# gbf1 (Golgi brefeldin A-resistant guanine nucleotide exchange factor 1) in Danio rerio [A0A286Y9X1]

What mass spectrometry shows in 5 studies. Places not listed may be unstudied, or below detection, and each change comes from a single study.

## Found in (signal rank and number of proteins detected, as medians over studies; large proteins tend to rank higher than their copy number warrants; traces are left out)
PAC2 cells [no. 1200 of 6400 (1 study)]
gastrointestinal tract [no. 700 of 1700 (1 study)]
larval trunk [no. 2100 of 5700 (1 study)]
embryo [no. 2800 of 5700 (2 studies, 2400 to 3200)]